Title: Mesocricetus auratus Cisd1, CDGSH iron-sulfur domain-containing protein 1 [A0A1U7Q6G0]

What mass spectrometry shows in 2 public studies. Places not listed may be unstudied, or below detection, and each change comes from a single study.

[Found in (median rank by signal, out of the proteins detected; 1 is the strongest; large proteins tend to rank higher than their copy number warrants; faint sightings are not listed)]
inferior colliculus; rank 570 of 5000 (1 study)
BHK-21 cells; rank 2800 of 7000 (1 study)

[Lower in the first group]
4 °C cold exposure vs 37 °C [hamster BHK-21 fibroblast cells]: 1.4x (n=4)